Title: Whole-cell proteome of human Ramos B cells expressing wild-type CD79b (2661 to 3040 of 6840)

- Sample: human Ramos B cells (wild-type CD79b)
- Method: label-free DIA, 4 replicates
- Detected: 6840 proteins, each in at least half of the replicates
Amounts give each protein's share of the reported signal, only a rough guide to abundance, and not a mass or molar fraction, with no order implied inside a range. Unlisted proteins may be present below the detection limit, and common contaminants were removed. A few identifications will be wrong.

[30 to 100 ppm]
ABHD14B (Putative protein-lysine deacylase ABHD14B) [Q96IU4]; ABR (Active breakpoint cluster region-related protein) [I3L4Y1]; ACOX1 (Peroxisomal acyl-coenzyme A oxidase 1) [Q15067]; ACSL1 (Long-chain-fatty-acid--CoA ligase 1) [P33121]; ACTR1B (Beta-centractin) [P42025]; ADAM10 (Disintegrin and metalloproteinase domain-containing protein 10) [O14672]; AFDN (Afadin, adherens junction formation factor) [H0Y8U8]; AKAP8L (A-kinase anchor protein 8-like) [Q9ULX6]; ALG2 (Alpha-1,3/1,6-mannosyltransferase ALG2) [Q9H553]; ANAPC1 (Anaphase-promoting complex subunit 1) [Q9H1A4]; ANAPC2 (Anaphase-promoting complex subunit 2) [Q9UJX6]; ANAPC5 (Anaphase-promoting complex subunit 5) [Q9UJX4]; ANKRD13A (Ankyrin repeat domain-containing protein 13A) [Q8IZ07]; AP3M1 (AP-3 complex subunit mu-1) [Q9Y2T2]; APOL3 (Apolipoprotein L3) [O95236]; ARAF (Serine/threonine-protein kinase A-Raf) [P10398]; ARF6 (ADP-ribosylation factor 6) [P62330]; ARFGAP1 (ADP-ribosylation factor GTPase-activating protein 1) [Q8N6T3]; ARFGAP3 (ADP-ribosylation factor GTPase-activating protein 3) [Q9NP61]; ARFGEF2 (Brefeldin A-inhibited guanine nucleotide-exchange protein 2) [Q9Y6D5]; ARHGAP15 (Rho GTPase-activating protein 15) [Q53QZ3]; ARIH1 (E3 ubiquitin-protein ligase ARIH1) [Q9Y4X5]; ARL6IP1 (ADP-ribosylation factor-like protein 6-interacting protein 1) [Q15041]; ARL6IP4 (ADP-ribosylation factor-like protein 6-interacting protein 4) [F8WCT1].
ARL8B (ADP-ribosylation factor-like protein 8B) [Q9NVJ2]; ARPC1B (Actin-related protein 2/3 complex subunit 1B) [O15143]; ASCC3 (Activating signal cointegrator 1 complex subunit 3) [Q8N3C0]; ASDURF (ASNSD1 upstream open reading frame protein) [L0R819]; ASF1B (Histone chaperone ASF1B) [Q9NVP2]; ATP6V1D (V-type proton ATPase subunit D) [Q9Y5K8]; BCCIP (BRCA2 and CDKN1A-interacting protein) [Q9P287]; BET1L (BET1-like protein) [Q9NYM9]; BLOC1S6 (Biogenesis of lysosome-related organelles complex 1 subunit 6) [Q9UL45]; BPNT2 (Golgi-resident adenosine 3',5'-bisphosphate 3'-phosphatase) [Q9NX62]; BRK1 (Protein BRICK1) [Q8WUW1]; C9orf78 (Splicing factor C9orf78) [Q9NZ63]; CARMIL1 (F-actin-uncapping protein LRRC16A) [Q5VZK9]; CARMIL2 (Capping protein, Arp2/3 and myosin-I linker protein 2) [Q6F5E8]; CASC3 (Protein CASC3) [O15234]; CASP4 (Caspase-4) [P49662]; CASP7 (Caspase-7) [P55210]; CCDC86 (Coiled-coil domain-containing protein 86) [Q9H6F5]; CCDC97 (Coiled-coil domain-containing protein 97) [Q96F63]; CD28 (T-cell-specific surface glycoprotein CD28) [P10747]; CD33 (Myeloid cell surface antigen CD33) [P20138]; CDC37L1 (Hsp90 co-chaperone Cdc37-like 1) [Q7L3B6]; CDK5 (Cyclin-dependent kinase 5) [Q00535]; CDYL (Chromodomain Y-like protein) [Q9Y232].
CENPH (Centromere protein H) [Q9H3R5]; CEP55 (Centrosomal protein of 55 kDa) [Q53EZ4]; CFDP1 (Craniofacial development protein 1) [Q9UEE9]; CHID1 (Chitinase domain-containing protein 1) [Q9BWS9]; CHMP5 (Charged multivesicular body protein 5) [Q9NZZ3]; CIAO2B (Cytosolic iron-sulfur assembly component 2B) [Q9Y3D0]; CMAS (N-acylneuraminate cytidylyltransferase) [Q8NFW8]; CMTR1 (Cap-specific mRNA (nucleoside-2'-O-)-methyltransferase 1) [Q8N1G2]; CNOT10 (CCR4-NOT transcription complex subunit 10) [Q9H9A5]; CNOT11 (CCR4-NOT transcription complex subunit 11) [Q9UKZ1]; CNOT4 (CCR4-NOT transcription complex subunit 4) [O95628]; CNOT9 (CCR4-NOT transcription complex subunit 9) [Q92600]; COG8 (Conserved oligomeric Golgi complex subunit 8) [Q96MW5]; CREBBP (CREB-binding protein) [Q92793]; CSTF1 (Cleavage stimulation factor subunit 1) [Q05048]; CTTN (Src substrate cortactin) [Q14247]; CTU1 (Cytoplasmic tRNA 2-thiolation protein 1) [Q7Z7A3]; CUL4A (Cullin-4A) [Q13619]; CUTC (Copper homeostasis protein cutC homolog) [Q9NTM9]; CYB5A (Cytochrome b5) [P00167]; CYTH1 (Cytohesin 1) [K7ENQ8]; CZIB (CXXC motif containing zinc binding protein) [Q9NWV4]; DAZAP1 (DAZ-associated protein 1) [Q96EP5]; DDA1 (DET1- and DDB1-associated protein 1) [Q9BW61].
DDX47 (Probable ATP-dependent RNA helicase DDX47) [Q9H0S4]; DEGS1 (Sphingolipid delta(4)-desaturase DES1) [O15121]; DHODH (Dihydroorotate dehydrogenase (quinone), mitochondrial) [Q02127]; DHPS (Deoxyhypusine synthase) [P49366]; DHRS7 (Dehydrogenase/reductase SDR family member 7) [Q9Y394]; DHX34 (Probable ATP-dependent RNA helicase DHX34) [Q14147]; DHX57 (Putative ATP-dependent RNA helicase DHX57) [Q6P158]; DLG1 (Disks large homolog 1) [Q12959]; DNAJC3 (DnaJ homolog subfamily C member 3) [Q13217]; DPF2 (Zinc finger protein ubi-d4) [Q92785]; DPH5 (Diphthine methyl ester synthase) [Q9H2P9]; DPPA4 (Developmental pluripotency-associated protein 4) [Q7L190]; DTX3L (E3 ubiquitin-protein ligase DTX3L) [Q8TDB6]; DUS3L (tRNA-dihydrouridine(47) synthase [NAD(P)(+)]-like) [Q96G46]; ECSIT (Evolutionarily conserved signaling intermediate in Toll pathway, mitochondrial) [Q9BQ95]; ELMOD2 (ELMO domain-containing protein 2) [Q8IZ81]; EMG1 (Ribosomal RNA small subunit methyltransferase NEP1) [Q92979]; ERCC2 (General transcription and DNA repair factor IIH helicase subunit XPD) [P18074]; ERCC3 (General transcription and DNA repair factor IIH helicase/translocase subunit XPB) [P19447]; ERCC5 (DNA excision repair protein ERCC-5) [P28715]; ETS1 (Protein C-ets-1) [P14921]; EXOC3 (Exocyst complex component 3) [O60645]; EXOC5 (Exocyst complex component 5) [O00471]; EXOC6 (Exocyst complex component 6) [Q8TAG9].
EXOSC10 (Exosome complex component 10) [Q01780]; EXOSC2 (Exosome complex component RRP4) [Q13868]; FADD (FAS-associated death domain protein) [Q13158]; FAHD1 (Oxaloacetate tautomerase FAHD1, mitochondrial) [Q6P587]; FAM120A (Constitutive coactivator of PPAR-gamma-like protein 1) [Q9NZB2]; FARS2 (Phenylalanine--tRNA ligase, mitochondrial) [O95363]; FASTKD2 (FAST kinase domain-containing protein 2, mitochondrial) [Q9NYY8]; FBXL12 (F-box/LRR-repeat protein 12) [Q9NXK8]; FCHSD2 (F-BAR and double SH3 domains protein 2) [O94868]; FDX1 (Adrenodoxin, mitochondrial) [P10109]; FDXR (NADPH:adrenodoxin oxidoreductase, mitochondrial) [P22570]; FLAD1 (FAD synthase) [Q8NFF5]; FOXRED1 (FAD-dependent oxidoreductase domain-containing protein 1) [Q96CU9]; FUBP3 (Far upstream element-binding protein 3) [Q96I24]; GAK (Cyclin-G-associated kinase) [O14976]; GALE (UDP-glucose 4-epimerase) [Q14376]; GCAT (2-amino-3-ketobutyrate coenzyme A ligase, mitochondrial) [O75600]; GIT1 (ARF GTPase-activating protein GIT1) [Q9Y2X7]; GLA (Alpha-galactosidase A) [P06280]; GMFB (Glia maturation factor beta) [P60983]; GMPPA (Mannose-1-phosphate guanylyltransferase regulatory subunit alpha) [Q96IJ6]; GOLGA2 (Golgin A2) [A0A8J9BZL8]; GPATCH4 (G patch domain-containing protein 4) [Q5T3I0]; GSTZ1 (Glutathione S-transferase zeta 1) [A0A0C4DFM0].
GTF2E2 (Transcription initiation factor IIE subunit beta) [P29084]; H1-10 (Histone H1.10) [Q92522]; HACD3 (Very-long-chain (3R)-3-hydroxyacyl-CoA dehydratase 3) [Q9P035]; HEXIM1 (Protein HEXIM1) [O94992]; HIF1AN (Hypoxia-inducible factor 1-alpha inhibitor) [Q9NWT6]; HIP1 (Huntingtin-interacting protein 1) [O00291]; HS1BP3 (HCLS1-binding protein 3) [Q53T59]; HS2ST1 (Heparan sulfate 2-O-sulfotransferase 1) [Q7LGA3]; HSD17B7 (3-keto-steroid reductase/17-beta-hydroxysteroid dehydrogenase 7) [P56937]; HSF1 (Heat shock factor protein 1) [Q00613]; HTATSF1 (17S U2 SnRNP complex component HTATSF1) [O43719]; IBA57 (Iron-sulfur cluster assembly factor IBA57, mitochondrial) [Q5T440]; INIP (SOSS complex subunit C) [Q9NRY2]; INTS3 (Integrator complex subunit 3) [Q68E01]; ISOC1 (Isochorismatase domain-containing protein 1) [Q96CN7]; ITCH (E3 ubiquitin-protein ligase Itchy homolog) [Q96J02]; JAGN1 (Protein jagunal homolog 1) [Q8N5M9]; KIF16B (Kinesin-like protein KIF16B) [Q96L93]; KIF2A (Kinesin-like protein KIF2A) [O00139]; KIF3B (Kinesin-like protein KIF3B) [O15066]; KNOP1 (Lysine-rich nucleolar protein 1) [Q1ED39]; KNSTRN (Small kinetochore-associated protein) [Q9Y448]; LACTB2 (Endoribonuclease LACTB2) [Q53H82]; LAMTOR3 (Ragulator complex protein LAMTOR3) [Q9UHA4].
LAS1L (Ribosomal biogenesis protein LAS1L) [Q9Y4W2]; LBR (Delta(14)-sterol reductase LBR) [Q14739]; LPP (Lipoma-preferred partner) [Q93052]; LSR (Lipolysis-stimulated lipoprotein receptor) [Q86X29]; LYN (Tyrosine-protein kinase Lyn) [P07948]; MAGED2 (Melanoma-associated antigen D2) [Q9UNF1]; MAP1LC3B2/MAP1LC3B (Microtubule-associated protein 1 light chain 3 beta 2) [A6NCE7]; MAP2K4 (Dual specificity mitogen-activated protein kinase kinase 4) [P45985]; MAP3K2 (Mitogen-activated protein kinase kinase kinase 2) [Q9Y2U5]; MARK2 (Serine/threonine-protein kinase MARK2) [Q7KZI7]; MCAT (Malonyl-CoA-acyl carrier protein transacylase, mitochondrial) [Q8IVS2]; MCRIP1 (HCG1818442, isoform CRA_a) [I3L4Q0]; MED1 (Mediator of RNA polymerase II transcription subunit 1) [Q15648]; MED15 (Mediator of RNA polymerase II transcription subunit 15) [Q96RN5]; MED8 (Mediator of RNA polymerase II transcription subunit 8) [Q96G25]; METTL5 (rRNA N(6)-adenosine-methyltransferase METTL5) [Q9NRN9]; MFAP1 (Microfibrillar-associated protein 1) [P55081]; MGME1 (Mitochondrial genome maintenance exonuclease 1) [Q9BQP7]; MIDEAS (Mitotic deacetylase associated SANT domain protein) [A0A1C7CYX1]; MLKL (Mixed lineage kinase domain-like protein) [Q8NB16]; MON1B (Vacuolar fusion protein MON1 homolog B) [Q7L1V2]; MOV10 (Helicase MOV-10) [Q9HCE1]; MRPL2 (Large ribosomal subunit protein uL2m) [Q5T653]; MRPL3 (Large ribosomal subunit protein uL3m) [P09001].
MRPL34 (Large ribosomal subunit protein bL34m) [Q9BQ48]; MRPL40 (Large ribosomal subunit protein mL40) [Q9NQ50]; MRPL44 (Large ribosomal subunit protein mL44) [Q9H9J2]; MRPL49 (Large ribosomal subunit protein mL49) [Q13405]; MRPL55 (Large ribosomal subunit protein mL55) [Q7Z7F7]; MRPS16 (Small ribosomal subunit protein bS16m) [Q9Y3D3]; MVK (Mevalonate kinase) [Q03426]; MYL6B (Myosin light chain 6B) [P14649]; MYO1E (Unconventional myosin-Ie) [Q12965]; NAA40 (N-alpha-acetyltransferase 40) [Q86UY6]; NARF (Nuclear prelamin A recognition factor) [Q9UHQ1]; NCDN (Neurochondrin) [Q9UBB6]; NCEH1 (Neutral cholesterol ester hydrolase 1) [Q6PIU2]; NDC80 (Kinetochore protein NDC80 homolog) [O14777]; NDUFA1 (NADH dehydrogenase [ubiquinone] 1 alpha subcomplex subunit 1) [O15239]; NEK3 (Serine/threonine-protein kinase Nek3) [P51956]; NELFCD (Negative elongation factor C/D) [Q8IXH7]; NF1 (Neurofibromin) [P21359]; NGLY1 (Peptide-N(4)-(N-acetyl-beta-glucosaminyl)asparagine amidase) [Q96IV0]; NIP7 (60S ribosome subunit biogenesis protein NIP7 homolog) [Q9Y221]; NMRAL1 (NmrA-like family domain-containing protein 1) [Q9HBL8]; NOC4L (Nucleolar complex protein 4 homolog) [Q9BVI4]; NPTN (Neuroplastin) [Q9Y639]; NR3C1 (Glucocorticoid receptor) [P04150].
NSDHL (Sterol-4-alpha-carboxylate 3-dehydrogenase, decarboxylating) [Q15738]; NUDCD3 (NudC domain-containing protein 3) [Q8IVD9]; NUDT1 (Oxidized purine nucleoside triphosphate hydrolase) [P36639]; NUMA1 (Nuclear mitotic apparatus protein 1) [Q14980]; NUMB (Protein numb homolog) [P49757]; NUP107 (Nuclear pore complex protein Nup107) [P57740]; NUP153 (Nuclear pore complex protein Nup153) [P49790]; NUP205 (Nuclear pore complex protein Nup205) [Q92621]; NUP43 (Nucleoporin Nup43) [Q8NFH3]; NUP85 (Nuclear pore complex protein Nup85) [Q9BW27]; OSBPL10 (Oxysterol-binding protein-related protein 10) [Q9BXB5]; OSBPL3 (Oxysterol-binding protein-related protein 3) [Q9H4L5]; OSBPL9 (Oxysterol-binding protein-related protein 9) [Q96SU4]; OSGEP (tRNA N6-adenosine threonylcarbamoyltransferase) [Q9NPF4]; PAG1 (Phosphoprotein associated with glycosphingolipid-enriched microdomains 1) [Q9NWQ8]; PAIP1 (Polyadenylate-binding protein-interacting protein 1) [Q9H074]; PALD1 (Paladin) [Q9ULE6]; PARP4 (Protein mono-ADP-ribosyltransferase PARP4) [Q9UKK3]; PAXX (Protein PAXX) [Q9BUH6]; PCID2 (PCI domain-containing protein 2) [Q5JVF3]; PDCD4 (Programmed cell death protein 4) [Q53EL6]; PDXDC1 (Pyridoxal-dependent decarboxylase domain-containing protein 1) [Q6P996]; PEF1 (Peflin) [Q9UBV8]; PHACTR4 (Phosphatase and actin regulator 4) [Q8IZ21].
PHAX (Phosphorylated adapter RNA export protein) [Q9H814]; PHF14 (PHD finger protein 14) [O94880]; PIP4K2A (Phosphatidylinositol 5-phosphate 4-kinase type-2 alpha) [P48426]; PLAA (Phospholipase A-2-activating protein) [Q9Y263]; PLXNC1 (Plexin-C1) [O60486]; PML (Protein PML) [P29590]; PNPLA2 (Patatin-like phospholipase domain-containing protein 2) [Q96AD5]; POLR3H (DNA-directed RNA polymerase III subunit RPC8) [Q9Y535]; POMP (Proteasome maturation protein) [Q9Y244]; PPA2 (Inorganic pyrophosphatase 2, mitochondrial) [Q9H2U2]; PPP1R9B (Neurabin-2) [Q96SB3]; PPP3CA (Protein phosphatase 3 catalytic subunit alpha) [Q08209]; PPP4C (Serine/threonine-protein phosphatase 4 catalytic subunit) [P60510]; PPP4R3A (Serine/threonine-protein phosphatase 4 regulatory subunit 3A) [Q6IN85]; PRCC (Proline-rich protein PRCC) [Q92733]; PRDX6 (Peroxiredoxin-6) [P30041]; PRKAR2B (cAMP-dependent protein kinase type II-beta regulatory subunit) [P31323]; PRPF39 (Pre-mRNA-processing factor 39) [Q86UA1]; PSAP (Prosaposin) [P07602]; PSIP1 (PC4 and SFRS1-interacting protein) [O75475]; PSMD5 (26S proteasome non-ATPase regulatory subunit 5) [Q16401]; PSMG1 (Proteasome assembly chaperone 1) [O95456]; PTDSS1 (Phosphatidylserine synthase 1) [P48651]; PTK2 (non-specific protein-tyrosine kinase) [E7ESA6].
PTPN22 (Tyrosine-protein phosphatase non-receptor type 22) [Q9Y2R2]; PTPRCAP (Protein tyrosine phosphatase receptor type C-associated protein) [Q14761]; PUDP (Pseudouridine-5'-phosphatase) [Q08623]; PUM3 (Pumilio homolog 3) [Q15397]; PXMP2 (Peroxisomal membrane protein 2) [Q9NR77]; QKI (KH domain-containing RNA-binding protein QKI) [Q96PU8]; RAB9A (Ras-related protein Rab-9A) [P51151]; RAC3 (Ras-related C3 botulinum toxin substrate 3) [P60763]; RAF1 (RAF proto-oncogene serine/threonine-protein kinase) [P04049]; RALB (Ras-related protein Ral-B) [P11234]; RALGPS2 (Ras-specific guanine nucleotide-releasing factor RalGPS2) [Q86X27]; RAMAC (RNA guanine-N7 methyltransferase activating subunit) [Q9BTL3]; RANBP2 (E3 SUMO-protein ligase RanBP2) [P49792]; RAPGEF1 (Rap guanine nucleotide exchange factor 1) [Q13905]; RASAL1 (RasGAP-activating-like protein 1) [O95294]; RASSF2 (Ras association domain-containing protein 2) [P50749]; RBBP9 (Serine hydrolase RBBP9) [O75884]; RBFOX2 (RNA binding protein fox-1 homolog 2) [A0A8Q3WKT3]; RBM10 (RNA-binding protein 10) [P98175]; RBM28 (RNA-binding protein 28) [Q9NW13]; RBM34 (RNA-binding protein 34) [P42696]; RCC1 (Regulator of chromosome condensation) [P18754]; RCC1L (RCC1-like G exchanging factor-like protein) [Q96I51]; RCCD1 (RCC1 domain-containing protein 1) [A6NED2].
RCN2 (Reticulocalbin-2) [Q14257]; REEP4 (Receptor expression-enhancing protein 4) [Q9H6H4]; RELL1 (RELT-like protein 1) [Q8IUW5]; RFX1 (MHC class II regulatory factor RFX1) [P22670]; RGS10 (Regulator of G-protein signaling 10) [O43665]; RHOF (Rho-related GTP-binding protein RhoF) [Q9HBH0]; RIC8A (Chaperone Ric-8A) [Q9NPQ8]; RIF1 (Telomere-associated protein RIF1) [Q5UIP0]; RIOX1 (Ribosomal oxygenase 1) [Q9H6W3]; RMC1 (Regulator of MON1-CCZ1 complex) [Q96DM3]; RNASEL (2-5A-dependent ribonuclease) [Q05823]; RNF214 (RING finger protein 214) [Q8ND24]; RNF40 (E3 ubiquitin-protein ligase BRE1B) [O75150]; ROMO1 (Reactive oxygen species modulator 1) [P60602]; RPF1 (Ribosome production factor 1) [Q9H9Y2]; RPS6KA3 (Ribosomal protein S6 kinase alpha-3) [P51812]; RRAGA (Ras-related GTP-binding protein A) [Q7L523]; RTN2 (Reticulon-2) [O75298]; SAFB (Scaffold attachment factor B1) [Q15424]; SARS2 (Serine--tRNA ligase, mitochondrial) [Q9NP81]; SCAF4 (SR-related and CTD-associated factor 4) [O95104]; SCLY (Selenocysteine lyase) [Q96I15]; SCO2 (Protein SCO2 homolog, mitochondrial) [O43819]; SENP1 (Sentrin-specific protease 1) [Q9P0U3].
SEPHS1 (Selenide, water dikinase 1) [P49903]; SH3KBP1 (SH3 domain-containing kinase-binding protein 1) [Q96B97]; SKIC2 (Superkiller complex protein 2) [Q15477]; SLC25A20 (Mitochondrial carnitine/acylcarnitine carrier protein) [O43772]; SLC35E1 (Solute carrier family 35 member E1) [Q96K37]; SLC4A2 (Anion exchange protein 2) [P04920]; SLC7A1 (High affinity cationic amino acid transporter 1) [P30825]; SLK (STE20-like serine/threonine-protein kinase) [Q9H2G2]; SMNDC1 (Survival of motor neuron-related-splicing factor 30) [O75940]; SNRPD3 (Small nuclear ribonucleoprotein Sm D3) [P62318]; SPAG5 (Sperm-associated antigen 5) [Q96R06]; SPAG7 (Sperm-associated antigen 7) [O75391]; SQLE (Squalene monooxygenase) [Q14534]; SRSF9 (Serine/arginine-rich splicing factor 9) [Q13242]; STAT2 (Signal transducer and activator of transcription 2) [P52630]; STK11IP (Serine/threonine-protein kinase 11-interacting protein) [Q8N1F8]; STK26 (Serine/threonine-protein kinase 26) [Q9P289]; STK38 (Serine/threonine-protein kinase 38) [Q15208]; STK39 (non-specific serine/threonine protein kinase) [A0A8V8TKT5]; STX12 (Syntaxin-12) [Q86Y82]; STX5 (Syntaxin-5) [Q13190]; STXBP3 (Syntaxin-binding protein 3) [O00186]; SYPL1 (Synaptophysin-like protein 1) [Q16563]; SYVN1 (E3 ubiquitin-protein ligase synoviolin) [Q86TM6].
SZRD1 (SUZ RNA-binding domain-containing) [Q7Z422]; TADA2B (Transcriptional adapter 2-beta) [Q86TJ2]; TAF4 (Transcription initiation factor TFIID subunit 4) [O00268]; TAP2 (Antigen peptide transporter 2) [Q03519]; TBC1D1 (TBC1 domain family member 1) [Q86TI0]; TBC1D10B (TBC1 domain family member 10B) [Q4KMP7]; TBC1D24 (TBC1 domain family member 24) [Q9ULP9]; TBCC (Tubulin-specific chaperone C) [Q15814]; TDP2 (Tyrosyl-DNA phosphodiesterase 2) [O95551]; TECPR1 (Tectonin beta-propeller repeat-containing protein 1) [Q7Z6L1]; TERF2IP (Telomeric repeat-binding factor 2-interacting protein 1) [Q9NYB0]; THOC3 (THO complex subunit 3) [Q96J01]; THOC5 (THO complex subunit 5) [Q13769]; THOC7 (THO complex subunit 7) [Q6I9Y2]; TIAL1 (Nucleolysin TIAR) [Q01085]; TIMM10 (Mitochondrial import inner membrane translocase subunit Tim10) [P62072]; TIMM9 (Mitochondrial import inner membrane translocase subunit Tim9) [Q9Y5J7]; TMEM14C (Transmembrane protein 14C) [Q9P0S9]; TMEM160 (Transmembrane protein 160) [Q9NX00]; TMEM214 (Transmembrane protein 214) [Q6NUQ4]; TMT1B (Thiol S-methyltransferase TMT1B) [Q6UX53]; TNPO2 (Transportin-2) [O14787]; TOR1AIP1 (Torsin-1A-interacting protein 1) [Q5JTV8]; TP63 (Tumor protein 63) [Q9H3D4].
TPCN1 (Two pore channel protein 1) [Q9ULQ1]; TPX2 (Targeting protein for Xklp2) [Q9ULW0]; TRIM21 (E3 ubiquitin-protein ligase TRIM21) [P19474]; TRIM22 (E3 ubiquitin-protein ligase TRIM22) [Q8IYM9]; TSC22D4 (TSC22 domain family protein 4) [Q9Y3Q8]; TSSC4 (U5 small nuclear ribonucleoprotein TSSC4) [Q9Y5U2]; TTF2 (Transcription termination factor 2) [Q9UNY4]; TTK (Dual specificity protein kinase TTK) [P33981]; TUBA3C/TUBA3D (Tubulin alpha-3C chain) [P0DPH7]; TXNRD2 (Thioredoxin reductase 2, mitochondrial) [Q9NNW7]; TYSND1 (Peroxisomal leader peptide-processing protease) [Q2T9J0]; UBE2A (Ubiquitin conjugating enzyme E2 A) [A0A0R4J2E5]; UBE2B (Ubiquitin-conjugating enzyme E2 B) [P63146]; UBR2 (E3 ubiquitin-protein ligase UBR2) [Q8IWV8]; UBXN4 (UBX domain-containing protein 4) [Q92575]; UPF2 (Regulator of nonsense transcripts 2) [Q9HAU5]; USE1 (Vesicle transport protein USE1) [Q9NZ43]; USP11 (Ubiquitin carboxyl-terminal hydrolase 11) [P51784]; USP16 (Ubiquitin carboxyl-terminal hydrolase 16) [Q9Y5T5]; USP6NL (USP6 N-terminal-like protein) [Q92738]; VAMP2 (Vesicle-associated membrane protein 2) [P63027]; VAV1 (Proto-oncogene vav) [P15498]; VAV2 (Guanine nucleotide exchange factor VAV2) [P52735]; VCPIP1 (Deubiquitinating protein VCPIP1) [Q96JH7].
VGLL4 (Transcription cofactor vestigial-like protein 4) [Q14135]; VRK1 (Serine/threonine-protein kinase VRK1) [Q99986]; WAC (WW domain-containing adapter protein with coiled-coil) [Q9BTA9]; WDCP (WD repeat and coiled-coil-containing protein) [Q9H6R7]; WDR12 (Ribosome biogenesis protein WDR12) [Q9GZL7]; WDR3 (WD repeat-containing protein 3) [Q9UNX4]; WDR70 (WD repeat-containing protein 70) [Q9NW82]; WDR74 (WD repeat-containing protein 74) [Q6RFH5]; WNK1 (Serine/threonine-protein kinase WNK1) [Q9H4A3]; XPA (DNA repair protein complementing XP-A cells) [P23025]; YTHDC2 (3'-5' RNA helicase YTHDC2) [Q9H6S0]; ZC3H14 (Zinc finger CCCH domain-containing protein 14) [Q6PJT7]; ZCCHC3 (Zinc finger CCHC domain-containing protein 3) [Q9NUD5]; ZFYVE19 (Abscission/NoCut checkpoint regulator) [Q96K21]; ZHX2 (Zinc fingers and homeoboxes protein 2) [Q9Y6X8]; ZKSCAN8 (Zinc finger protein with KRAB and SCAN domains 8) [Q15776]; ZNF281 (Zinc finger protein 281) [Q9Y2X9]; ZNF318 (Zinc finger protein 318) [Q5VUA4]; ZNF830 (Zinc finger protein 830) [Q96NB3]; ZWINT (Outer kinetochore KNL1 complex subunit ZWINT) [O95229].